**NP_001186448.1 – S-adenosylmethionine synthase, Gallus gallus**

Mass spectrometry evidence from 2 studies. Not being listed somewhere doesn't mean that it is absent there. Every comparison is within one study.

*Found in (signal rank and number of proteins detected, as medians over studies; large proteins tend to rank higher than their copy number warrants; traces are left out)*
  egg tooth [#800 of 1400 (1 study)]
  DF-1 cells (Gallus gallus with Infectious bursal disease virus) [#1400 of 2900 (1 study)]
  DF-1 cells [#1500 of 2800 (1 study)]